BCL6 (B-cell lymphoma 6 protein), Homo sapiens

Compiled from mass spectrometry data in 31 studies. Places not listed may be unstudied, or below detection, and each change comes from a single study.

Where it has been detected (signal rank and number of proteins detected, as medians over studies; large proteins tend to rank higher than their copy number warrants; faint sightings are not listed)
OCI-Ly1 cells | rank 2100 of 7900 (1 study)
HFFF-TERT fibroblasts (Homo sapiens with Human betaherpesvirus 5) | rank 3400 of 7800 (1 study)
Ramos cells | rank 3100 of 6600 (3 studies, 2900 to 3800)
head and neck squamous cell carcinoma tumor | rank 4300 of 9200 (1 study)
luminal progenitor cells | rank 4000 of 5800 (1 study)
RC-K8 cells | rank 4700 of 7800 (1 study)
THP-1 macrophages | rank 4500 of 7100 (1 study)
HFFF-TERT fibroblasts (Homo sapiens with human cytomegalovirus) | rank 4800 of 7300 (1 study)
HT-1080 cells | rank 6100 of 8900 (1 study)

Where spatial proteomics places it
nucleosol | MCF7 cells

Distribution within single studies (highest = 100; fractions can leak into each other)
HCC70 cells 100, HCC1569 cells 92, BT-549 cells 60, HCC1937 cells 58, down to MCF7 cells 37
T47D cells 100, BT-20 cells 84, HCC1419 cells 71, HCC1143 cells 62, down to CAL-51 cells 33
MN-60 cells 100, COG-LL-319h cells 93, RCH-ACV cells 89, MHH-CALL-3 cells 86, down to TALL-104 cells 14

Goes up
human HT-1080 fibrosarcoma cells | elesclomol with CuCl2 vs vehicle (DMSO) | 2.7-fold (n=3)
human IMR90 lung fibroblasts | 8 uM Bortezomib (4 h) vs untreated, proliferative cells | 2.5-fold (n=4)
human IMR90 lung fibroblasts | 8 uM Bortezomib (4 h) vs untreated, senescent cells | 2.5-fold (n=4)
human KASUMI-10 acute lymphoblastic leukemia cells | triciribine (6 h) vs DMSO (6 h) | 1.3-fold (n=4)
immortalized human KM155C25 skeletal muscle satellite cells | differentiation day 1 (24 h) vs proliferating myoblasts (day -1) | 1.9-fold (n=3)
immortalized human KM155C25 skeletal muscle satellite cells | differentiation day 2 (48 h) vs proliferating myoblasts (day -1) | 1.7-fold (n=3)
immortalized human KM155C25 skeletal muscle satellite cells | differentiation day 3 (72 h) vs proliferating myoblasts (day -1) | 1.3-fold (n=3)
human MCF7 breast cancer cells | tamoxifen-resistant (TAMR) vs parental, both serum-starved and unstimulated | 11-fold (n=3)
human SEM B-cell acute lymphoblastic leukemia cells carrying an auxin-inducible degron on CTCF | CTCF degradation by IAA (48 h) vs untreated | 1.4-fold (n=3)

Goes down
human HepG2 hepatoma cells | diclofenac plus interleukin-6 vs interleukin-6 alone | 2.7-fold (n=3)
human HepG2 hepatoma cells | diclofenac vs DMSO vehicle | 2.1-fold (n=3)
human HMC3 microglial cells | narciclasine (24 h) vs DMSO | quantified only in DMSO control (n=3)
human LNCaP cells | compound T (48 h) vs DMSO | quantified only in LNCaP DMSO (n=3)
human OCI-Ly18 diffuse large B cell lymphoma cells | EZH2 inhibitor vs DMSO | 1.5-fold (n=4)
human OCI-Ly18 diffuse large B cell lymphoma cells | DOT1L inhibitor plus EZH2 inhibitor vs DMSO | 2.4-fold (n=4)
human PANC-1 pancreatic carcinoma cells | vvDD-IL15 vaccinia virus infection vs mock | 1.8-fold (n=4)
in vitro differentiated human SGBS adipocytes | rosiglitazone vs DMSO (4 days) | 1.7-fold (n=4)
in vitro differentiated human SGBS adipocytes | 10 µM TBBPA vs DMSO (4 days) | 1.8-fold (n=4)
in vitro differentiated human SGBS adipocytes | 10 µM TBBPS vs DMSO (8 days) | 1.5-fold (n=4)
in vitro differentiated human SGBS adipocytes | 10 µM TCBPA vs DMSO (8 days) | 1.6-fold (n=4)
PMA-differentiated human THP-1 macrophages | MVA infection (4 h) vs mock-infected (4 h) | 7-fold (n=2)
PMA-differentiated human THP-1 macrophages | MVA infection (12 h) vs mock-infected (12 h) | 11-fold (n=2)
PMA-differentiated human THP-1 macrophages | MVA infection with cytosine arabinoside (12 h) vs mock-infected (12 h) | 11-fold (n=2)
PMA-differentiated human THP-1 macrophages | heat-inactivated MVA (12 h) vs mock-infected (12 h) | 1.6-fold (n=2)

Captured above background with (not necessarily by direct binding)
anti-GFP pull-downs from human HEK293 cells | GFP-NRBP1 pull-down vs wild-type cells (no GFP), untreated | 2.1-fold (n=5, technical repeats)

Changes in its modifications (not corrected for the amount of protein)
S260 phosphorylation (P41182): human HaCaT cells | 10% serum (10 min) vs untreated | 6.1-fold lower (n=4)
S330 phosphorylation (P41182): human OVCAR5 ovarian cancer cells | cisplatin for 24 h vs untreated, V5 control cells | 1.6-fold higher (n=4)
S330 phosphorylation (P41182): human OVCAR5 ovarian cancer cells | cisplatin for 24 h vs untreated, V5-CT45 cells | 1.8-fold higher (n=4)
S333 phosphorylation (P41182): human NCI-H358 lung cancer cells | MRTX1257 (24 h) vs DMSO | 1.6-fold higher (n=4)
S333 phosphorylation (P41182): human NCI-H358 lung cancer cells | MRTX1257 (72 h) vs DMSO | 1.4-fold higher (n=4)
S333 phosphorylation (P41182): human PANC-1 pancreatic carcinoma cells | vvDD-IL2 vaccinia virus infection vs mock | 2-fold lower (n=4)
S333 phosphorylation (P41182): human pluripotent stem cells differentiating into cerebral organoids | 8 days vs 0 min of differentiation | 1.7-fold lower (n=4)
S343 phosphorylation (P41182): human BL-2 Burkitt lymphoma cells | 30 min anti-IgM stimulation vs unstimulated, both with DMSO solvent | 1.4-fold higher (n=2)
S343 phosphorylation (P41182): human NCI-H358 lung cancer cells | MRTX1257 (24 h) vs DMSO | 1.7-fold higher (n=4)
S343 phosphorylation (P41182): human NCI-H358 lung cancer cells | MRTX1257 (72 h) vs DMSO | 1.9-fold higher (n=4)
S343 phosphorylation (P41182): human OVCAR5 ovarian cancer cells | cisplatin for 24 h vs untreated, V5 control cells | 3.7-fold higher (n=4)
S343 phosphorylation (P41182): human OVCAR5 ovarian cancer cells | cisplatin for 24 h vs untreated, V5-CT45 cells | 3.2-fold higher (n=4)
S359 phosphorylation (P41182): human BL-2 Burkitt lymphoma cells | 30 min anti-IgM stimulation vs unstimulated, both with DMSO solvent | 1.4-fold lower (n=2)
S361 phosphorylation (P41182): human PANC-1 pancreatic carcinoma cells | vvDD-IL2 vaccinia virus infection vs mock | 1.3-fold lower (n=4)
S366 phosphorylation (P41182): human BL-2 Burkitt lymphoma cells | 30 min anti-IgM stimulation vs unstimulated, both with DMSO solvent | 1.7-fold higher (n=2)
S404 phosphorylation (P41182): human NCI-H358 lung cancer cells | MRTX1257 (24 h) vs DMSO | 2.1-fold higher (n=4)
S404 phosphorylation (P41182): human NCI-H358 lung cancer cells | MRTX1257 (72 h) vs DMSO | 1.5-fold higher (n=4)
S404 phosphorylation (P41182): human MCF7 breast cancer cells | tamoxifen-resistant (TAMR) vs parental, both serum-starved and unstimulated | 9.9-fold higher (n=3)
S404 phosphorylation (P41182): human PANC-1 pancreatic carcinoma cells | vvDD-IL2 vaccinia virus infection vs mock | 1.5-fold lower (n=4)
S404 phosphorylation (P41182): human pluripotent stem cells differentiating into cerebral organoids | 4 days vs 0 min of differentiation | 1.4-fold lower (n=4)
S404 phosphorylation (P41182): human pluripotent stem cells differentiating into cerebral organoids | 8 days vs 0 min of differentiation | 1.7-fold lower (n=4)
S457 phosphorylation (P41182): human NCI-H358 lung cancer cells | MRTX1257 (24 h) vs DMSO | 2.1-fold higher (n=4)
T368 phosphorylation (P41182): human BL-2 Burkitt lymphoma cells | 30 min anti-IgM stimulation vs unstimulated, both with DMSO solvent | 1.4-fold higher (n=2)
T429 phosphorylation (P41182): human cardiac myocytes (HCM) in culture | 10% serum (10 min) vs untreated | 3.1-fold higher (n=4)
T625 phosphorylation (P41182): human BL-2 Burkitt lymphoma cells | 30 min anti-IgM stimulation vs unstimulated, both with DMSO solvent | 3.7-fold lower (n=2)